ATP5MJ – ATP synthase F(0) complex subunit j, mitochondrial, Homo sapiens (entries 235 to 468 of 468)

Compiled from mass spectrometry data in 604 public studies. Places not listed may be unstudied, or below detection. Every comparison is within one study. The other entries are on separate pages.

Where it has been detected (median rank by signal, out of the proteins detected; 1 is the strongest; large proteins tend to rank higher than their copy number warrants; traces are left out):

- hepatocyte-like cells — rank 2100 of 3300 (1 study)
- 3D bone model — rank 2100 of 3300 (1 study)
- monocytes — rank 1900 of 2800 (1 study)
- SeAx cells — rank 2100 of 3500 (1 study)
- T cells — rank 2400 of 4400 (3 studies, 1700 to 2600)
- placental villi — rank 2100 of 3200 (1 study)
- sonicate fluid — rank 1900 of 2700 (1 study)
- platelets — rank 2300 of 3800 (2 studies, 1900 to 2600)
- SaOS-2 cells — rank 3100 of 7000 (1 study)
- monocytes (Homo sapiens with Zika virus) — rank 2000 of 2800 (1 study)
- embryonic stem cells — rank 2700 of 5100 (3 studies, 1600 to 5500)
- bone marrow plasma cells — rank 2900 of 5900 (1 study)
- OV231 cells — rank 3200 of 7200 (1 study)
- Caco-2 cells — rank 3000 of 6300 (2 studies, 1900 to 4000)
- HFFF-TERT fibroblasts (Homo sapiens with Human betaherpesvirus 5) — rank 3000 of 6200 (1 study)
- OCI-Ly1 cells — rank 3300 of 7900 (1 study)
- synovial membrane — rank 3100 of 7000 (1 study)
- NCI-H1650 cells — rank 2200 of 3300 (1 study)
- NCI-H1568 cells — rank 3200 of 7200 (1 study)
- MKL-1 cells (Homo sapiens with Merkel cell polyomavirus) — rank 2400 of 3900 (1 study)
- Ewing sarcoma cells — rank 3200 of 7300 (1 study)
- T-ALL cells — rank 3300 of 7500 (1 study)
- MAST109 cells — rank 3600 of 8700 (1 study)
- prefrontal cortex — rank 2700 of 5000 (2 studies, 710 to 4700)
- HMy2.C1R cells — rank 3400 of 7700 (1 study)
- blood — rank 2300 of 3400 (1 study)
- TT cells — rank 3500 of 8100 (1 study)
- skin tumor — rank 3100 of 6500 (1 study)
- A549 cells (Homo sapiens with Simian adenovirus Y25 with Severe acute respiratory syndrome coronavirus 2) — rank 3100 of 6400 (1 study)
- RKO cells — rank 3200 of 6600 (2 studies, 3000 to 3400)
- kidney tubulointerstitium — rank 3200 of 6800 (1 study)
- N/TERT-1 keratinocytes — rank 3300 of 6900 (1 study)
- mammary xenograft tumor (Homo sapiens with Mus musculus) — rank 3600 of 8100 (1 study)
- SW480 cells — rank 3300 of 6900 (5 studies, 1100 to 5100)
- occipital artery — rank 2600 of 4200 (1 study)
- EBC-1 cells — rank 3300 of 7100 (1 study)
- OPM-2 cells — rank 3600 of 8100 (1 study)
- KYSE-270 cells — rank 3600 of 8300 (1 study)
- peripheral blood leukocytes — rank 2500 of 4100 (1 study)
- Huh7 cells (Homo sapiens with MERS coronavirus) — rank 3300 of 6900 (1 study)
- brain — rank 2500 of 3800 (1 study)
- U-87 MG cells — rank 3000 of 5400 (2 studies, 1100 to 4800)
- WM239A cells — rank 3400 of 7200 (1 study)
- LP-1 cells — rank 3700 of 8100 (1 study)
- kidney tubular epithelial cells — rank 3900 of 9200 (1 study)
- pancreatic cancer cell lines — rank 2400 of 3500 (1 study)
- urinary bladder — rank 2800 of 4600 (1 study)
- Mast97 cells — rank 3800 of 8700 (1 study)
- A549-hACE2 cells — rank 3400 of 6700 (1 study)
- HEL cells — rank 3000 of 5500 (1 study)
- HBEC3-KT cells — rank 2800 of 4600 (1 study)
- Ewing sarcoma xenograft tumors (Homo sapiens with Mus musculus) — rank 3100 of 5600 (1 study)
- dermal microvascular endothelial cells — rank 3400 of 6700 (2 studies, 3100 to 3800)
- Hep3B2.1-7 cells — rank 3400 of 6600 (1 study)
- medulloblastoma — rank 3600 of 7200 (1 study)
- PNT1A cells — rank 3100 of 5300 (1 study)
- tumor pericytes — rank 3200 of 5600 (1 study)
- adrenal gland — rank 3500 of 6900 (2 studies)
- Hs 578T cells — rank 3300 of 5800 (1 study)
- A549 cells (Homo sapiens with Human adenovirus C serotype 5) — rank 3200 of 5600 (1 study)
- A549-hACE2 cells (Homo sapiens with Severe acute respiratory syndrome coronavirus 2) — rank 3600 of 6700 (1 study)
- MM.1S cells — rank 3600 of 6800 (3 studies, 3200 to 5600)
- SEM cells — rank 3900 of 8100 (1 study)
- ovarian carcinoma — rank 2900 of 4400 (1 study)
- Ishikawa cells — rank 3600 of 6800 (1 study)
- MIA PaCa-2 cells — rank 3600 of 6800 (5 studies, 1100 to 4800)
- A549 cells (Homo sapiens with Severe acute respiratory syndrome coronavirus 2) — rank 3000 of 4500 (3 studies, 2400 to 5100)
- TEX cells — rank 3700 of 6800 (1 study)
- AC16 cells (Homo sapiens with Severe acute respiratory syndrome coronavirus 2) — rank 3000 of 4400 (1 study)
- pancreatic cancer cells — rank 3600 of 6300 (1 study)
- Caco-2 cells (Homo sapiens with Severe acute respiratory syndrome coronavirus 2) — rank 3600 of 6100 (2 studies, 3000 to 4200)
- glioma stem cells — rank 3400 of 5300 (2 studies, 2300 to 4500)
- Panc 10.05 cells — rank 3400 of 5500 (1 study)
- SK-MEL-28 cells — rank 4900 of 11000 (1 study)
- T2 cells — rank 3200 of 4700 (1 study)
- LS180 cells — rank 5000 of 11000 (1 study)
- SU.86.86 cells — rank 4300 of 7900 (1 study)
- metastatic pancreatic ductal adenocarcinoma tumor — rank 4000 of 7000 (1 study)
- iPSC-derived retinal pigment epithelium — rank 4300 of 7600 (1 study)
- AsPC-1 cells — rank 4100 of 6700 (1 study)
- breast — rank 4300 of 7300 (1 study)
- A-498 cells — rank 4300 of 7400 (1 study)
- testis — rank 3800 of 5700 (1 study)
- EGI-1 cells — rank 3900 of 5800 (1 study)
- LNCaP AI cells — rank 4200 of 6700 (1 study)
- HMC3 cells — rank 4600 of 8100 (2 studies, 4300 to 4800)
- MCF7 and T47D cells — rank 4400 of 7400 (1 study)
- iPSC-derived astrocytes (Homo sapiens with JC polyomavirus) — rank 4500 of 7600 (1 study)
- HPAC cells — rank 4100 of 6100 (1 study)
- peripheral blood mononuclear cells — rank 4100 of 6300 (1 study)
- LS174T cells — rank 4100 of 6000 (1 study)
- iPSC-derived neuronal cells — rank 4600 of 7600 (1 study)
- THP-1 macrophages (Homo sapiens with Vaccinia virus) — rank 4500 of 7200 (1 study)
- MD55A3 cells — rank 4600 of 7700 (1 study)
- MDA-MB-468 cells — rank 5500 of 11000 (1 study)
- luminal progenitor cells — rank 4100 of 5800 (1 study)
- U1 cells (Homo sapiens with Human immunodeficiency virus 1) — rank 4300 of 6400 (1 study)
- COR-L24 cells — rank 5000 of 8500 (1 study)
- OV81.2 cells — rank 4600 of 7200 (1 study)
- SW1990 cells — rank 4500 of 7000 (1 study)
- OVCAR-8 cells — rank 4300 of 6300 (2 studies, 4000 to 4600)
- lymphoma cell lines — rank 5200 of 9100 (1 study)
- SNU-C5 cells — rank 4800 of 8000 (1 study)
- HFFF2 cells (Homo sapiens with Human betaherpesvirus 5) — rank 4500 of 6800 (1 study)
- colon organoids — rank 4700 of 7500 (1 study)
- PEO1 cells — rank 4300 of 6300 (1 study)
- SNU-C5 cells (Homo sapiens with Escherichia coli) — rank 5200 of 9100 (1 study)
- GSC456 glioblastoma stem cells — rank 4600 of 7000 (1 study)
- melanoma — rank 4700 of 7300 (1 study)
- SNU-423 cells — rank 4500 of 6600 (1 study)
- Huh7 cells (Homo sapiens with Severe acute respiratory syndrome coronavirus 2) — rank 4900 of 7600 (1 study)
- RC-K8 cells — rank 5100 of 7800 (1 study)
- iPSC-derived neural cells — rank 5200 of 8300 (1 study)
- NCI-H660 cells — rank 5600 of 9500 (1 study)
- embryoid bodies — rank 5500 of 9000 (1 study)
- LM2 cells — rank 5000 of 7400 (1 study)
- NCI-H929 cells — rank 5400 of 8500 (1 study)
- KBM-7 cells — rank 5100 of 7500 (1 study)
- HEK293 Flp-In cells — rank 5400 of 8400 (1 study)
- renal proximal tubular epithelial cells (Homo sapiens with BK polyomavirus) — rank 5100 of 7500 (1 study)
- renal proximal tubular epithelial cells — rank 5300 of 7500 (1 study)
- 1321N1 cells — rank 6600 of 11000 (1 study)

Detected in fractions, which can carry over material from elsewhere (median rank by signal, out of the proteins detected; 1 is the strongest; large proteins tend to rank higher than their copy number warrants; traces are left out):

- umbilical vein endothelial cells, mitochondria — rank 130 of 2900 (1 study)
- K562 cells, mitochondria insoluble fraction — rank 150 of 2700 (1 study)
- umbilical vein endothelial cells, mitochondria (Homo sapiens with Acinetobacter baumannii) — rank 150 of 2600 (1 study)
- induced pluripotent stem cells, mitochondria-enriched membranes — rank 270 of 3300 (1 study)
- SUM159PT cells, lipid droplets — rank 160 of 620 (1 study)
- SK-N-AS cells, plasma membrane — rank 430 of 4400 (1 study)
- skeletal muscle, mitochondria-enriched fraction — rank 260 of 1100 (1 study)
- SK-N-BE(2)-C cells, plasma membrane — rank 560 of 4900 (1 study)
- cerebral cortex, synaptoneurosomes — rank 600 of 5400 (1 study)
- HEK293F cells, microsomes — rank 500 of 3500 (1 study)
- iPSC-derived cardiac fibroblast matrix, decellularized extracellular matrix — rank 660 of 5700 (1 study)
- brain white matter, myelin — rank 610 of 4600 (1 study)
- DOK cells, migrasomes — rank 430 of 2300 (1 study)
- HEK293T cells, mitochondria — rank 490 of 2700 (2 studies, 340 to 640)
- HEK293 cells, mitochondria — rank 680 of 5200 (2 studies, 520 to 830)
- NLF cells, plasma membrane — rank 620 of 4300 (1 study)
- SH-SY5Y cells, plasma membrane — rank 680 of 4600 (1 study)
- fibroblasts, mitochondria-enriched membranes — rank 570 of 3100 (1 study)
- U2OS cells, mitochondria-enriched membranes — rank 710 of 3900 (1 study)
- SHEP21N cells, membranes — rank 660 of 3200 (1 study)
- NCCIT cells, membranes — rank 710 of 3400 (1 study)
- angular gyrus, Sarkosyl-soluble fraction — rank 780 of 4000 (1 study)
- MOLM-13 cells, mitochondria — rank 560 of 2100 (1 study)
- NGP cells, plasma membrane — rank 950 of 5500 (1 study)
- HCT116 cells, mitochondria — rank 700 of 2700 (1 study)
- iPSC-derived motor neurons, synaptosomes — rank 830 of 3300 (1 study)
- retina, RIPA buffer extract — rank 1200 of 4600 (1 study)
- hippocampus, RIPA buffer extract — rank 1100 of 4200 (1 study)
- BLaER1 cells, chromatin — rank 1300 of 4800 (1 study)
- IMR-5 cells, plasma membrane — rank 1300 of 4500 (1 study)
- angular gyrus, sarkosyl-insoluble fraction — rank 2100 of 7500 (1 study)

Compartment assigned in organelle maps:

- mitochondrion — Flp-In 293 cells, MRC-5 cells, THP-1 cells, iNeurons, A549 cells

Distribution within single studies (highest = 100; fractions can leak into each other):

- TT cells 100, KYSE-270 cells 90, SU.86.86 cells 56, COR-L24 cells 43
- embryonic stem cells 100, foreskin fibroblasts 90
- HepG2 cells 100, HuH-1 cells 72, PLC/PRF/5 cells 66, Huh7 cells 59, down to SNU-387 cells 18
- MIA PaCa-2 cells 100, Panc 10.05 cells 26, AsPC-1 cells 22, HPAC cells 19, down to PANC-1 cells 10
- HepG2 cells 100, HuH-1 cells 72, PLC/PRF/5 cells 66, Huh7 cells 59, down to PH5CM-LTb1 cells 1
- astrocytes 100, GIN31 cells 60, GIN8 cells 49, GIN28 cells 33
- fractions of MDA-MB-231 cells: motile vesicles 100, blebbisomes 72, large extracellular vesicles 43

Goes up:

- CR-1-31-B (10 nM, 36 h) vs DMSO — human A375 melanoma cells — 2.3-fold (n=4)
- RTCB knockout vs non-targeting control, both pre-treated with interferon alpha — human A549 lung adenocarcinoma cells pre-treated with interferon alpha — quantified only in RTCB KO (n=4)
- osteogenic induction for 14 days vs growth medium (day 0), control shRNA cells — human ASC/TERT1 adipose-derived mesenchymal stem cells carrying a control shRNA vector — 4.1-fold (n=3)
- ARDS vs healthy control — sorted CD14++CD16- classical blood monocytes of adults — 2.9-fold (n=4)
- adipogenic differentiation (14 days) vs undifferentiated — human bone marrow-derived mesenchymal stromal cells expanded in culture — 3.1-fold (n=5)
- triple-negative breast tumor vs matched adjacent non-tumor tissue — surgically resected breast tissue from patients with triple-negative breast cancer — 1.6-fold (n=9)
- conversion into adipocyte-like cells vs non-converted fibroblasts — normal human dermal fibroblasts cultured in vitro — 1.8-fold (n=6)
- 14 days of differentiation (PBS) vs undifferentiated — human neural stem cells differentiated in culture for 14 days vs human neural stem cells in culture — 2.1-fold (n=3)
- rosiglitazone vs solvent control — adipocytes differentiated in culture from stromal vascular fraction cells of human subcutaneous adipose tissue — 4.8-fold (n=7)
- MFN2-FLAG re-expression vs MFN2 knockout — human HEK293 cells — 1.9-fold (n=5)
- MERS-CoV infection (24 h) vs mock — human Huh7 hepatoma cells — 1.4-fold (n=3)
- replicative senescent vs proliferative, both ATP-supplemented — NP-40-insoluble fraction of human IMR90 lung fibroblasts — 1.7-fold (n=4)
- Inflachromene (5 days) vs untreated — proliferative early-passage human IMR90 lung fibroblasts — 2.2-fold (n=3)
- day 7 of neuronal differentiation vs undifferentiated iPSCs — human KOLF2.1J iPSCs differentiated into neurons in culture — 1.7-fold (n=5)
- day 10 of neuronal differentiation vs undifferentiated iPSCs — human KOLF2.1J iPSCs differentiated into neurons in culture — 2.1-fold (n=5)
- day 14 of neuronal differentiation vs undifferentiated iPSCs — human KOLF2.1J iPSCs differentiated into neurons in culture — 2.1-fold (n=5)
- day 21 of neuronal differentiation vs undifferentiated iPSCs — human KOLF2.1J iPSCs differentiated into neurons in culture — 2.3-fold (n=5)
- day 3 vs day 0 of doxycycline-induced NGN3 differentiation — human NGN3-inducible iPSC-derived neurons (NGN3m line) differentiated in culture — 1.8-fold (n=3)
- activation for 6 h vs unstimulated — human Jurkat T cells — 1.7-fold (n=3)
- activation for 18 h vs unstimulated — human Jurkat T cells — 1.6-fold (n=3)
- imatinib-resistant ImR vs parental K562, both drug-free — human K562 chronic myeloid leukemia cells and their imatinib-resistant derivative ImR — 2-fold (n=4)
- MEK inhibitor (72 h) vs DMSO — human high-grade serous ovarian cancer cells — 1.8-fold (n=3)
- long-term zinc treatment vs untreated — human PC-3 prostate cancer cells — 1.7-fold (n=3)
- ZNF217 knockout vs wild type — human RC-K8 lymphoma cell clones — 1.3-fold (n=4)
- day 18 vs day 0 of neuronal induction, 2D culture — human ReNcell neural stem cells differentiated into neurons — 1.5-fold (n=2)
- retinoic acid in 10% FBS for 6 days vs undifferentiated — human SH-SY5Y neuroblastoma cells — 6.8-fold (n=3)
- retinoic acid then retinoic acid plus TPA in 10% FBS for 6 days vs undifferentiated — human SH-SY5Y neuroblastoma cells — 3.4-fold (n=3)
- retinoic acid in 3% FBS for 6 days vs undifferentiated — human SH-SY5Y neuroblastoma cells — 4.3-fold (n=3)
- retinoic acid then retinoic acid plus TPA in 3% FBS for 6 days vs undifferentiated — human SH-SY5Y neuroblastoma cells — 4.9-fold (n=3)
- long-term endurance training vs untrained, in men — vastus lateralis skeletal muscle of adult men — 1.7-fold (n=9)
- long-term endurance training vs untrained, in women — vastus lateralis skeletal muscle of adult women — 1.5-fold (n=8)
- day 60 vs day 40 — intact dorsal forebrain-enriched telencephalic organoids grown from human H9 embryonic stem cells — 1.3-fold (n=3)

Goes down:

- PR8 virus with NS1 F103/M106 infection vs mock — human A549 cells — 1.7-fold (n=6)
- IMT1 (48 h) vs untreated — cultured human cancer cells — 2.1-fold (n=5)
- IMT1 (96 h) vs untreated — cultured human cancer cells — 3.2-fold (n=5)
- hESC-macrophage engraftment vs no macrophages, day 3 — engineered cardiac microtissues from human embryonic stem cell-derived cardiomyocytes and fibroblasts — 1.6-fold (n=7)
- 1% O2 vs 20% O2 for 7 days — primary human coronary artery endothelial cells cultured for 7 days — 1.6-fold (n=5)
- USP18 knockout vs wild type, both treated with IFN — human HAP1 cells — 2.7-fold (n=3)
- GTPBP8 knockout vs wild type — mitochondria isolated from human HEK293 cells — 2-fold (n=3)
- MFN2 knockout vs wild type — human HEK293 cells — 1.7-fold (n=5)
- COX6B1 knockout vs wild type — human HEK293 cells — 1.7-fold (n=3)
- SDHA knockout vs control — human HEK293 cells — 1.7-fold (n=3)
- ATPAF1, ATPAF2 and FMC1 triple knockout vs wild type — mitoplasts from human HEK293 cells — 3.3-fold (n=2)
- Ngn2-induced neurons (18 days) vs hiPSCs — human hiPSC-derived Ngn2-induced neurons vs human hiPSCs — 2.9-fold (n=2)
- pro-fibrotic conditions (no bFGF, higher seeding density) vs control (bFGF) — decellularized extracellular matrix deposited by iPSC-derived cardiac fibroblasts — 4.6-fold (n=3)
- hepatocellular carcinoma tumor vs adjacent non-tumor tissue — liver tissue from patients with hepatocellular carcinoma — 1.8-fold (n=124)
- STARD7 shRNA knockdown vs control shRNA — human MCF7 breast cancer cells — 1.6-fold (n=3)
- TR-57 (150 nM, 48 h) vs DMSO vehicle — human MDA-MB-231 triple-negative breast cancer cells — 2.2-fold (n=11)
- EZH2 inhibitor vs DMSO — human OCI-Ly18 diffuse large B cell lymphoma cells — 1.6-fold (n=4)
- ATG9A knockout vs sgGAL4 control — human OVCAR-8 ovarian cancer cells — 1.8-fold (n=3)
- PC3 prostate cancer cells vs benign RWPE-1 cells, both in MEM — human PC3 prostate cancer cells vs human RWPE-1 benign prostate epithelial cells — 2.3-fold (n=3)
- doxycycline-induced EWSR1-FLI1 knockdown vs untreated — human RD-ES Ewing sarcoma cells with doxycycline-inducible EWSR1-FLI1 shRNA — 3.8-fold (n=3)
- 48 h after enzymatic dissociation vs undissociated monolayer — human induced pluripotent stem cell-derived retinal pigment epithelium monolayers — 1.5-fold (n=3)
- differentiated vs undifferentiated, wild type — human SH-SY5Y neuroblastoma cells — 1.7-fold (n=3)

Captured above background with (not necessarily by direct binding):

- EGFP-MAST1 truncation mast27 pull-down vs EGFP alone — GFP-Trap pull-downs from human HEK293 cells overexpressing EGFP-tagged constructs — quantified only in MAST1 trunc 27 (n=3)
- EGFP-MAST1 truncation mast116 pull-down vs EGFP alone — GFP-Trap pull-downs from human HEK293 cells overexpressing EGFP-tagged constructs — quantified only in MAST1 trunc 116 (n=3)
- EGFP-MAST1 truncation mast168 pull-down vs EGFP alone — GFP-Trap pull-downs from human HEK293 cells overexpressing EGFP-tagged constructs — quantified only in MAST1 trunc 168 (n=3)
- FAM134C homodimer pull-down vs Venus fragments alone — anti-GFP pull-downs from human HEK293T cells transiently expressing split-Venus fragments — quantified only in FAM134C homodimer (n=3)
- Af1521 beads vs empty beads, with wild-type PARP14 expressed — Af1521 macrodomain pull-downs from human HEK293T cells expressing YFP-PARP14 vs empty control-bead pull-downs from human HEK293T cells expressing YFP-PARP14 — 3.7-fold (n=5, technical repeats)
- Af1521 beads vs empty beads, with macrodomain 1 mutant PARP14 expressed — Af1521 macrodomain pull-downs from human HEK293T cells expressing YFP-PARP14 vs empty control-bead pull-downs from human HEK293T cells expressing YFP-PARP14 — 5.5-fold (n=5, technical repeats)
- GFP-WDR34 wild type pull-down vs GFP alone — GFP-trap pull-downs from human RPE1 WDR34-knockout cells stably expressing GFP-tagged proteins, after DSP cross-linking — 2.9-fold (n=3)

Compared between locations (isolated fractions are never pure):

- embryonal carcinoma cells vs foreskin fibroblasts — Homo sapiens — quantified only in Fibroblasts (n=3)
- density fraction 7 (mitochondria-enriched EVs) vs fraction 4 (endo-lysosomal-enriched EVs) — extracellular vesicles isolated by density gradient from postmortem brain tissue of individuals with Alzheimer's disease — 14-fold higher (n=8)
- immortalized HCMEC/D3 cells vs primary HBMVEC — Homo sapiens — 1.9-fold lower (n=3)
- HepG2 cells vs PH5CH hepatocytes — Homo sapiens — 3.3-fold higher (n=3)
- CD44-negative GLAST-negative oligodendrocyte-like cells vs CD44-positive GLAST-positive astrocyte-like cells — sorted cells of the IDH1-mutant astrocytoma-derived line LGG275 after growth factor withdrawal — 1.5-fold lower (n=3)
- MoVes vs small EVs — extracellular vesicles from human MDA-MB-231 breast cancer cells — quantified only in MoVes (n=3)
- nucleus vs whole cell input — human neural stem cells — 1.6-fold lower (n=4)
- hSYN1::dTomato+ neurons vs SOX2::EGFP+ progenitors at day 60 — Homo sapiens — 1.5-fold higher (n=3)
- hSYN1::dTomato+ neurons vs SOX2::EGFP+ progenitors at day 90 — Homo sapiens — 1.5-fold higher (n=3)
- PC3 vs 22RV1 cells, both vehicle controls in full medium — Homo sapiens — 4.5-fold lower (n=2)
- type II vs type I fibers, before training — Homo sapiens skeletal muscle — 1.8-fold lower (n=12)
- type 2 vs type 1 fibres, before training — Homo sapiens — 3.5-fold lower (n=4)